OsJ_12383 TOG domain-containing protein in Oryza sativa [B9FB88]

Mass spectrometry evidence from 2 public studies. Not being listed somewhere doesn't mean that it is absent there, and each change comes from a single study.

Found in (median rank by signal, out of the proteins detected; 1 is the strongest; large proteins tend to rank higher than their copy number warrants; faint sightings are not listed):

seed [rank 600 of 6000 (1 study)]

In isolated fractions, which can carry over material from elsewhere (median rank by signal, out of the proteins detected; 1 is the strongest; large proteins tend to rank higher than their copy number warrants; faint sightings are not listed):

leaf sheath, plasma membrane [rank 230 of 1900 (1 study)]
leaf, plasma membrane [rank 410 of 2000 (1 study)]

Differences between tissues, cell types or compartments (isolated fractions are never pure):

seed vs leaf — Oryza sativa — 2.2× higher (n=3)